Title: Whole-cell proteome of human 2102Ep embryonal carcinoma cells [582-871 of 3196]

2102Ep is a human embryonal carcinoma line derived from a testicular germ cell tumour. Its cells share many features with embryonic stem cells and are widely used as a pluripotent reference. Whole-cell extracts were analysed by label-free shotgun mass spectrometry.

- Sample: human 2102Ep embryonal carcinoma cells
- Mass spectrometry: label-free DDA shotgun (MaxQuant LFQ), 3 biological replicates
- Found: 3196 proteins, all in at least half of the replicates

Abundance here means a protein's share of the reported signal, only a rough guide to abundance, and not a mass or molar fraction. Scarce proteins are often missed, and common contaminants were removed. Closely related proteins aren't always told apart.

- Inositol-3-phosphate synthase 1 (ISYNA1) [Q9NPH2] — 0.029%
- Deoxyuridine 5'-triphosphate nucleotidohydrolase, mitochondrial (DUT) [P33316] — 0.029%
- Midasin (MDN1) [Q9NU22] — 0.029%
- Myb-binding protein 1A (MYBBP1A) [Q9BQG0] — 0.029%
- Small ribosomal subunit protein uS12 (RPS23) [P62266] — 0.029%
- Protein-L-isoaspartate(D-aspartate) O-methyltransferase (PCMT1) [P22061] — 0.029%
- Acyl carrier protein, mitochondrial (NDUFAB1) [O14561] — 0.029%
- Far upstream element-binding protein 1 (FUBP1) [Q96AE4] — 0.028%
- Glycine dehydrogenase (decarboxylating), mitochondrial (GLDC) [P23378] — 0.028%
- Cysteine and histidine-rich domain-containing protein 1 (CHORDC1) [Q9UHD1] — 0.028%
- Eukaryotic translation initiation factor 3 subunit F (EIF3F) [O00303] — 0.028%
- Actin-related protein 2/3 complex subunit 1B (ARPC1B) [O15143] — 0.028%
- LIM and SH3 domain protein 1 (LASP1) [Q14847] — 0.028%
- Microtubule-associated protein 1B (MAP1B) [P46821] — 0.028%
- Phospholipase B-like 1 (PLBD1) [Q6P4A8] — 0.028%
- Fructose-2,6-bisphosphatase TIGAR (TIGAR) [Q9NQ88] — 0.028%
- Regulator of nonsense transcripts 1 (UPF1) [Q92900] — 0.028%
- Apoptosis-inducing factor 1, mitochondrial (AIFM1) [O95831] — 0.028%
- Poly(U)-binding-splicing factor PUF60 (PUF60) [Q9UHX1] — 0.028%
- Sorting nexin-2 (SNX2) [O60749] — 0.028%
- D-dopachrome decarboxylase (DDT/DDTL) [P30046] — 0.027%
- Proteasome subunit alpha type-3 (PSMA3) [P25788] — 0.027%
- Paraspeckle component 1 (PSPC1) [Q8WXF1] — 0.027%
- Large ribosomal subunit protein eL43 (RPL37A) [P61513] — 0.027%
- LINE-1 retrotransposable element ORF1 protein (L1RE1) [Q9UN81] — 0.027%
- S-methyl-5'-thioadenosine phosphorylase (MTAP) [Q13126] — 0.027%
- Obg-like ATPase 1 (OLA1) [Q9NTK5] — 0.027%
- Uridine phosphorylase 1 (UPP1) [Q16831] — 0.027%
- E3 ubiquitin-protein ligase UBR4 (UBR4) [Q5T4S7] — 0.027%
- Ubiquitin-conjugating enzyme E2 variant 1 (UBE2V1) [Q13404] — 0.027%
- Eukaryotic translation initiation factor 3 subunit L (EIF3L) [Q9Y262] — 0.027%
- Cytosol aminopeptidase (LAP3) [P28838] — 0.027%
- ATP synthase peripheral stalk subunit b, mitochondrial (ATP5PB) [P24539] — 0.027%
- Caldesmon (CALD1) [Q05682] — 0.027%
- Histone deacetylase 1 (HDAC1) [Q13547] — 0.027%
- Ribosomal RNA small subunit methyltransferase NEP1 (EMG1) [Q92979] — 0.027%
- Proteasome subunit beta type-6 (PSMB6) [P28072] — 0.027%
- Eukaryotic translation initiation factor 4H (EIF4H) [Q15056] — 0.027%
- Undifferentiated embryonic cell transcription factor 1 (UTF1) [Q5T230] — 0.027%
- Adipocyte plasma membrane-associated protein (APMAP) [Q9HDC9] — 0.027%
- Stomatin-like protein 2, mitochondrial (STOML2) [Q9UJZ1] — 0.027%
- Eukaryotic translation initiation factor 3 subunit E (EIF3E) [P60228] — 0.026%
- Thyroid hormone receptor-associated protein 3 (THRAP3) [Q9Y2W1] — 0.026%
- Glucosamine-6-phosphate deaminase 1 (GNPDA1) [P46926] — 0.026%
- Small ribosomal subunit protein uS14 (RPS29) [P62273] — 0.026%
- Transportin-1 (TNPO1) [Q92973] — 0.026%
- Cytochrome b-c1 complex subunit 2, mitochondrial (UQCRC2) [P22695] — 0.026%
- Polyadenylate-binding protein 4 (PABPC4) [Q13310] — 0.026%
- Activator of 90 kDa heat shock protein ATPase homolog 1 (AHSA1) [O95433] — 0.026%
- Probable ATP-dependent RNA helicase DDX46 (DDX46) [Q7L014] — 0.026%
- Stathmin (STMN1) [P16949] — 0.026%
- Proteasome subunit alpha type-2 (PSMA2) [P25787] — 0.026%
- ATP-dependent 6-phosphofructokinase, liver type (PFKL) [P17858] — 0.026%
- Actin-related protein 2/3 complex subunit 4 (ARPC4) [P59998] — 0.026%
- SUMO-activating enzyme subunit 2 (UBA2) [Q9UBT2] — 0.026%
- Splicing factor U2AF 35 kDa subunit (U2AF1/U2AF1L4) [Q01081] — 0.026%
- Caveolin-1 (CAV1) [Q03135] — 0.026%
- Thioredoxin-like protein 1 (TXNL1) [O43396] — 0.026%
- Mitochondrial carrier homolog 2 (MTCH2) [Q9Y6C9] — 0.026%
- RNA transcription, translation and transport factor protein (RTRAF) [Q9Y224] — 0.026%
- Small nuclear ribonucleoprotein Sm D3 (SNRPD3) [P62318] — 0.026%
- Vigilin (HDLBP) [Q00341] — 0.026%
- Cell division control protein 42 homolog (CDC42) [P60953] — 0.026%
- Peptidyl-prolyl cis-trans isomerase FKBP10 (FKBP10) [Q96AY3] — 0.025%
- Heterogeneous nuclear ribonucleoprotein D-like (HNRNPDL) [O14979] — 0.025%
- FACT complex subunit SSRP1 (SSRP1) [Q08945] — 0.025%
- Ras-related protein Rab-5C (RAB5C) [P51148] — 0.025%
- Guanine nucleotide-binding protein G(I)/G(S)/G(T) subunit beta-2 (GNB2) [P62879] — 0.025%
- Cytochrome b-c1 complex subunit 1, mitochondrial (UQCRC1) [P31930] — 0.025%
- DnaJ homolog subfamily A member 1 (DNAJA1) [P31689] — 0.025%
- Cytochrome c oxidase subunit 4 isoform 1, mitochondrial (COX4I1) [P13073] — 0.025%
- Peptidyl-prolyl cis-trans isomerase FKBP3 (FKBP3) [Q00688] — 0.025%
- DAZ-associated protein 1 (DAZAP1) [Q96EP5] — 0.025%
- F-actin-capping protein subunit alpha-1 (CAPZA1) [P52907] — 0.025%
- Flap endonuclease 1 (FEN1) [P39748] — 0.025%
- CCAAT/enhancer-binding protein zeta (CEBPZ) [Q03701] — 0.025%
- Vasodilator-stimulated phosphoprotein (VASP) [P50552] — 0.025%
- Acidic leucine-rich nuclear phosphoprotein 32 family member A (ANP32A) [P39687] — 0.025%
- 26S proteasome non-ATPase regulatory subunit 12 (PSMD12) [O00232] — 0.025%
- Ras-related C3 botulinum toxin substrate 1 (RAC1/RAC2) [P63000] — 0.025%
- Mitotic checkpoint protein BUB3 (BUB3) [O43684] — 0.025%
- Endoplasmic reticulum resident protein 44 (ERP44) [Q9BS26] — 0.025%
- Double-stranded RNA-specific adenosine deaminase (ADAR) [P55265] — 0.024%
- Unconventional myosin-Va (MYO5A) [Q9Y4I1] — 0.024%
- ATP-binding cassette sub-family E member 1 (ABCE1) [P61221] — 0.024%
- Protein transport protein Sec23A (SEC23A) [Q15436] — 0.024%
- Lysosome-associated membrane glycoprotein 2 (LAMP2) [P13473] — 0.024%
- Guanine nucleotide-binding protein G(i) subunit alpha-2 (GNAI2) [P04899] — 0.024%
- Proteasome activator complex subunit 3 (PSME3) [P61289] — 0.024%
- Ataxin-2-like protein (ATXN2L) [Q8WWM7] — 0.024%
- Splicing factor 3A subunit 3 (SF3A3) [Q12874] — 0.024%
- 5'-3' exoribonuclease 2 (XRN2) [Q9H0D6] — 0.024%
- Nuclear pore complex protein Nup93 (NUP93) [Q8N1F7] — 0.024%
- Thymosin beta-4 (TMSB4X) [P62328] — 0.024%
- DNA (cytosine-5)-methyltransferase 3A (DNMT3A) [Q9Y6K1] — 0.024%
- Beta-hexosaminidase subunit beta (HEXB) [P07686] — 0.024%
- WD repeat and HMG-box DNA-binding protein 1 (WDHD1) [O75717] — 0.024%
- Ras-related protein Rab-11B (RAB11B) [Q15907] — 0.024%
- Carboxypeptidase Q (CPQ) [Q9Y646] — 0.024%
- H/ACA ribonucleoprotein complex subunit DKC1 (DKC1) [O60832] — 0.024%
- N-alpha-acetyltransferase 15, NatA auxiliary subunit (NAA15) [Q9BXJ9] — 0.023%
- Bleomycin hydrolase (BLMH) [Q13867] — 0.023%
- Erlin-2 (ERLIN2) [O94905] — 0.023%
- Protein arginine N-methyltransferase 5 (PRMT5) [O14744] — 0.023%
- Isoleucine--tRNA ligase, mitochondrial (IARS2) [Q9NSE4] — 0.023%
- Protein ERGIC-53 (LMAN1) [P49257] — 0.023%
- Electron transfer flavoprotein subunit alpha, mitochondrial (ETFA) [P13804] — 0.023%
- Protein canopy homolog 2 (CNPY2) [Q9Y2B0] — 0.023%
- Eukaryotic translation initiation factor 1A, X-chromosomal (EIF1AX/EIF1AY) [P47813] — 0.023%
- Collagen alpha-2(VI) chain (COL6A2) [P12110] — 0.023%
- Casein kinase II subunit beta (CSNK2B) [P67870] — 0.023%
- Multifunctional methyltransferase subunit TRM112-like protein (TRMT112) [Q9UI30] — 0.023%
- RNA cytidine acetyltransferase (NAT10) [Q9H0A0] — 0.023%
- Proteasome subunit beta type-7 (PSMB7) [Q99436] — 0.023%
- Acetyl-CoA acetyltransferase, cytosolic (ACAT2) [Q9BWD1] — 0.023%
- Myosin regulatory light chain 12A (MYL12A/MYL12B) [P19105] — 0.023%
- Protein S100-A4 (S100A4) [P26447] — 0.023%
- Fructose-bisphosphate aldolase C (ALDOC) [P09972] — 0.023%
- EH domain-containing protein 2 (EHD2) [Q9NZN4] — 0.023%
- Ubiquitin carboxyl-terminal hydrolase 14 (USP14) [P54578] — 0.023%
- RNA-binding protein Raly (RALY) [Q9UKM9] — 0.023%
- Calpain-1 catalytic subunit (CAPN1) [P07384] — 0.023%
- Proteasome subunit beta type-2 (PSMB2) [P49721] — 0.023%
- Prolyl 4-hydroxylase subunit alpha-1 (P4HA1) [P13674] — 0.023%
- Caveolae-associated protein 1 (CAVIN1) [Q6NZI2] — 0.022%
- ATP synthase F(1) complex subunit gamma, mitochondrial (ATP5F1C) [P36542] — 0.022%
- Tropomyosin beta chain (TPM2) [P07951] — 0.022%
- Vacuolar protein sorting-associated protein 35 (VPS35) [Q96QK1] — 0.022%
- ADP-ribosylation factor 4 (ARF4) [P18085] — 0.022%
- Probable E3 ubiquitin-protein ligase IRF2BPL (IRF2BPL) [Q9H1B7] — 0.022%
- UDP-glucose 6-dehydrogenase (UGDH) [O60701] — 0.022%
- Enoyl-CoA delta isomerase 1, mitochondrial (ECI1) [P42126] — 0.022%
- Farnesyl pyrophosphate synthase (FDPS) [P14324] — 0.022%
- Ran GTPase-activating protein 1 (RANGAP1) [P46060] — 0.022%
- SUMO-activating enzyme subunit 1 (SAE1) [Q9UBE0] — 0.022%
- SWI/SNF-related matrix-associated actin-dependent regulator of chromatin subfamily A member 5 (SMARCA5) [O60264] — 0.022%
- Splicing factor 1 (SF1) [Q15637] — 0.022%
- Dolichyl-diphosphooligosaccharide--protein glycosyltransferase subunit STT3A (STT3A) [P46977] — 0.022%
- NADPH--cytochrome P450 reductase (POR) [P16435] — 0.022%
- TAR DNA-binding protein 43 (TARDBP) [Q13148] — 0.022%
- Small nuclear ribonucleoprotein F (SNRPF) [P62306] — 0.022%
- Barrier-to-autointegration factor (BANF1) [O75531] — 0.022%
- Cytoplasmic aconitate hydratase (ACO1) [P21399] — 0.022%
- UDP-glucose:glycoprotein glucosyltransferase 1 (UGGT1) [Q9NYU2] — 0.022%
- Small ribosomal subunit protein eS27 (RPS27) [P42677] — 0.022%
- Spermidine synthase (SRM) [P19623] — 0.022%
- Elongin-B (ELOB) [Q15370] — 0.022%
- Cleavage and polyadenylation specificity factor subunit 6 (CPSF6) [Q16630] — 0.022%
- Tumor protein D54 (TPD52L2) [O43399] — 0.021%
- Serine/arginine-rich splicing factor 9 (SRSF9) [Q13242] — 0.021%
- Calpain small subunit 1 (CAPNS1) [P04632] — 0.021%
- Secernin-1 (SCRN1) [Q12765] — 0.021%
- BOS complex subunit NOMO1 (NOMO1/NOMO3) [Q15155] — 0.021%
- Eukaryotic translation initiation factor 4B (EIF4B) [P23588] — 0.021%
- Scaffold attachment factor B1 (SAFB) [Q15424] — 0.021%
- 4-trimethylaminobutyraldehyde dehydrogenase (ALDH9A1) [P49189] — 0.021%
- Glycylpeptide N-tetradecanoyltransferase 1 (NMT1) [P30419] — 0.021%
- Hsp90 co-chaperone Cdc37 (CDC37) [Q16543] — 0.021%
- Delta-1-pyrroline-5-carboxylate synthase (ALDH18A1) [P54886] — 0.021%
- Copine-3 (CPNE3) [O75131] — 0.021%
- DNA topoisomerase 2-alpha (TOP2A) [P11388] — 0.021%
- Eukaryotic translation initiation factor 3 subunit M (EIF3M) [Q7L2H7] — 0.021%
- 26S proteasome non-ATPase regulatory subunit 8 (PSMD8) [P48556] — 0.021%
- Ras-related protein Rab-6A (RAB6A) [P20340] — 0.021%
- Sal-like protein 2 (SALL2) [Q9Y467] — 0.021%
- Fatty acid CoA ligase Acsl3 (ACSL3) [O95573] — 0.021%
- 14-3-3 protein eta (YWHAH) [Q04917] — 0.021%
- Nesprin-2 (SYNE2) [Q8WXH0] — 0.021%
- E3 SUMO-protein ligase RanBP2 (RANBP2) [P49792] — 0.021%
- Apoptosis inhibitor 5 (API5) [Q9BZZ5] — 0.021%
- Probable ATP-dependent RNA helicase DDX47 (DDX47) [Q9H0S4] — 0.021%
- Kinectin (KTN1) [Q86UP2] — 0.021%
- Probable ATP-dependent RNA helicase DDX6 (DDX6) [P26196] — 0.021%
- Sorting nexin-5 (SNX5) [Q9Y5X3] — 0.021%
- Small ribosomal subunit protein eS21 (RPS21) [P63220] — 0.021%
- Protein SEC13 homolog (SEC13) [P55735] — 0.021%
- Extended synaptotagmin-1 (ESYT1) [Q9BSJ8] — 0.021%
- 26S proteasome non-ATPase regulatory subunit 4 (PSMD4) [P55036] — 0.021%
- Actin-related protein 2/3 complex subunit 3 (ARPC3) [O15145] — 0.021%
- Cystathionine beta-synthase (CBS) [P35520] — 0.021%
- Lysosome-associated membrane glycoprotein 1 (LAMP1) [P11279] — 0.02%
- Elongin-C (ELOC) [Q15369] — 0.02%
- NSFL1 cofactor p47 (NSFL1C) [Q9UNZ2] — 0.02%
- Adenine phosphoribosyltransferase (APRT) [P07741] — 0.02%
- Transmembrane emp24 domain-containing protein 10 (TMED10) [P49755] — 0.02%
- Exosome RNA helicase MTR4 (MTREX) [P42285] — 0.02%
- NADPH:adrenodoxin oxidoreductase, mitochondrial (FDXR) [P22570] — 0.02%
- ATP synthase F(0) complex subunit g, mitochondrial (ATP5MG) [O75964] — 0.02%
- Mitochondrial import inner membrane translocase subunit TIM44 (TIMM44) [O43615] — 0.02%
- RNA-binding protein EWS (EWSR1) [Q01844] — 0.02%
- A-kinase anchor protein 12 (AKAP12) [Q02952] — 0.02%
- Podocalyxin (PODXL) [O00592] — 0.02%
- Putative RNA-binding protein Luc7-like 2 (LUC7L2) [Q9Y383] — 0.02%
- Epiplakin (EPPK1) [P58107] — 0.02%
- Cold shock domain-containing protein E1 (CSDE1) [O75534] — 0.02%
- Regulator of chromosome condensation (RCC1) [P18754] — 0.02%
- AP-2 complex subunit mu (AP2M1) [Q96CW1] — 0.02%
- Probable serine carboxypeptidase CPVL (CPVL) [Q9H3G5] — 0.02%
- Histidine--tRNA ligase, cytoplasmic (HARS1) [P12081] — 0.02%
- Purine nucleoside phosphorylase (PNP) [P00491] — 0.02%
- Protein dpy-30 homolog (DPY30) [Q9C005] — 0.02%
- Transformer-2 protein homolog beta (TRA2B) [P62995] — 0.02%
- Ras-related protein Rap-1b (RAP1B/RAP1BL) [P61224] — 0.02%
- Palmitoyl-protein thioesterase 1 (PPT1) [P50897] — 0.02%
- Eukaryotic translation initiation factor 2 subunit 2 (EIF2S2) [P20042] — 0.02%
- ATP-dependent RNA helicase DDX39A (DDX39A) [O00148] — 0.019%
- Dipeptidyl peptidase 1 (CTSC) [P53634] — 0.019%
- Heterogeneous nuclear ribonucleoprotein U-like protein 2 (HNRNPUL2) [Q1KMD3] — 0.019%
- N-acylneuraminate cytidylyltransferase (CMAS) [Q8NFW8] — 0.019%
- Insulin-like growth factor 2 mRNA-binding protein 2 (IGF2BP2) [Q9Y6M1] — 0.019%
- Phenylalanine--tRNA ligase beta subunit (FARSB) [Q9NSD9] — 0.019%
- Heterogeneous nuclear ribonucleoprotein H3 (HNRNPH3) [P31942] — 0.019%
- Alpha-centractin (ACTR1A) [P61163] — 0.019%
- Transmembrane emp24 domain-containing protein 9 (TMED9) [Q9BVK6] — 0.019%
- Ubiquitin-conjugating enzyme E2 L3 (UBE2L3) [P68036] — 0.019%
- Hypoxanthine-guanine phosphoribosyltransferase (HPRT1) [P00492] — 0.019%
- Ubiquitin thioesterase OTUB1 (OTUB1) [Q96FW1] — 0.019%
- Thy-1 membrane glycoprotein (THY1) [P04216] — 0.019%
- 26S proteasome non-ATPase regulatory subunit 7 (PSMD7) [P51665] — 0.019%
- 2-oxoglutarate dehydrogenase complex component E1 (OGDH) [Q02218] — 0.019%
- 5'-nucleotidase (NT5E) [P21589] — 0.019%
- Acyl-protein thioesterase 2 (LYPLA2) [O95372] — 0.019%
- Small ribosomal subunit protein eS28 (RPS28) [P62857] — 0.019%
- Ubiquitin-like protein ISG15 (ISG15) [P05161] — 0.019%
- Enoyl-CoA hydratase, mitochondrial (ECHS1) [P30084] — 0.019%
- 1,4-alpha-glucan-branching enzyme (GBE1) [Q04446] — 0.019%
- Serrate RNA effector molecule homolog (SRRT) [Q9BXP5] — 0.019%
- Thioredoxin reductase 1, cytoplasmic (TXNRD1) [Q16881] — 0.019%
- Replication protein A 70 kDa DNA-binding subunit (RPA1) [P27694] — 0.018%
- Aminoacyl tRNA synthase complex-interacting multifunctional protein 1 (AIMP1) [Q12904] — 0.018%
- Signal transducer and activator of transcription 3 (STAT3) [P40763] — 0.018%
- Fermitin family homolog 2 (FERMT2) [Q96AC1] — 0.018%
- Epithelial cell adhesion molecule (EPCAM) [P16422] — 0.018%
- ATP synthase peripheral stalk subunit d, mitochondrial (ATP5PD) [O75947] — 0.018%
- Host cell factor 1 (HCFC1) [P51610] — 0.018%
- Macrophage-capping protein (CAPG) [P40121] — 0.018%
- ATPase family AAA domain-containing protein 3A (ATAD3A) [Q9NVI7] — 0.018%
- Proteasome adapter and scaffold protein ECM29 (ECPAS) [Q5VYK3] — 0.018%
- Catenin delta-1 (CTNND1) [O60716] — 0.018%
- Prenylcysteine oxidase 1 (PCYOX1) [Q9UHG3] — 0.018%
- Protein transport protein Sec61 subunit alpha isoform 1 (SEC61A1/SEC61A2) [P61619] — 0.018%
- Dihydrolipoyllysine-residue succinyltransferase component of 2-oxoglutarate dehydrogenase complex, mitochondrial (DLST) [P36957] — 0.018%
- Acyl-CoA-binding protein (DBI) [P07108] — 0.018%
- GMP synthase [glutamine-hydrolyzing] (GMPS) [P49915] — 0.018%
- Asparagine synthetase [glutamine-hydrolyzing] (ASNS) [P08243] — 0.018%
- Y-box-binding protein 3 (YBX3) [P16989] — 0.018%
- Tubulin--tyrosine ligase-like protein 12 (TTLL12) [Q14166] — 0.018%
- Dynamin-2 (DNM2) [P50570] — 0.018%
- Eukaryotic translation initiation factor 3 subunit G (EIF3G) [O75821] — 0.018%
- ATP-dependent RNA helicase DDX18 (DDX18) [Q9NVP1] — 0.018%
- AP-3 complex subunit beta-1 (AP3B1) [O00203] — 0.018%
- Rab GDP dissociation inhibitor alpha (GDI1) [P31150] — 0.018%
- Mitogen-activated protein kinase 1 (MAPK1) [P28482] — 0.018%
- Vesicular integral-membrane protein VIP36 (LMAN2) [Q12907] — 0.018%
- Membrane-associated progesterone receptor component 1 (PGRMC1) [O00264] — 0.018%
- Tubulin beta-3 chain (TUBB3) [Q13509] — 0.018%
- DNA (cytosine-5)-methyltransferase 3-like (DNMT3L) [Q9UJW3] — 0.018%
- Acylamino-acid-releasing enzyme (APEH) [P13798] — 0.018%
- Acidic leucine-rich nuclear phosphoprotein 32 family member E (ANP32E) [Q9BTT0] — 0.018%
- Electron transfer flavoprotein subunit beta (ETFB) [P38117] — 0.018%
- Protein RRP5 homolog (PDCD11) [Q14690] — 0.018%
- Selenide, water dikinase 1 (SEPHS1) [P49903] — 0.018%
- Cytochrome c oxidase subunit 5A, mitochondrial (COX5A) [P20674] — 0.018%
- Non-selective voltage-gated ion channel VDAC3 (VDAC3) [Q9Y277] — 0.018%
- Plasminogen activator inhibitor 2 (SERPINB2) [P05120] — 0.018%
- Galectin-3 (LGALS3) [P17931] — 0.017%
- Coatomer subunit epsilon (COPE) [O14579] — 0.017%
- Early endosome antigen 1 (EEA1) [Q15075] — 0.017%
- Twinfilin-2 (TWF2) [Q6IBS0] — 0.017%
- Small nuclear ribonucleoprotein E (SNRPE) [P62304] — 0.017%
- CTP synthase 1 (CTPS1) [P17812] — 0.017%
- Rho GTPase-activating protein 1 (ARHGAP1) [Q07960] — 0.017%
- Xaa-Pro dipeptidase (PEPD) [P12955] — 0.017%
- Malectin (MLEC) [Q14165] — 0.017%
- ATPase GET3 (GET3) [O43681] — 0.017%
- N-acetylglucosamine-6-sulfatase (GNS) [P15586] — 0.017%
- Nucleolar complex protein 2 homolog (NOC2L) [Q9Y3T9] — 0.017%
- Nucleolar and coiled-body phosphoprotein 1 (NOLC1) [Q14978] — 0.017%
- Core histone macro-H2A.1 (MACROH2A1) [O75367] — 0.017%
- DnaJ homolog subfamily A member 2 (DNAJA2) [O60884] — 0.017%
- Haloacid dehalogenase-like hydrolase domain-containing 5 (HDHD5) [Q9BXW7] — 0.017%
- Calponin-2 (CNN2) [Q99439] — 0.017%
- Glutathione reductase, mitochondrial (GSR) [P00390] — 0.017%
- 60S ribosome subunit biogenesis protein NIP7 homolog (NIP7) [Q9Y221] — 0.017%
- RNA-binding protein 8A (RBM8A) [Q9Y5S9] — 0.016%
- N-acetylneuraminate-9-phosphate synthase (NANS) [Q9NR45] — 0.016%
- Replication protein A 32 kDa subunit (RPA2) [P15927] — 0.016%
- Cytochrome c oxidase subunit 2 (MT-CO2) [P00403] — 0.016%
- Enhancer of mRNA-decapping protein 4 (EDC4) [Q6P2E9] — 0.016%
- Electrogenic aspartate/glutamate antiporter SLC25A13, mitochondrial (SLC25A13) [Q9UJS0] — 0.016%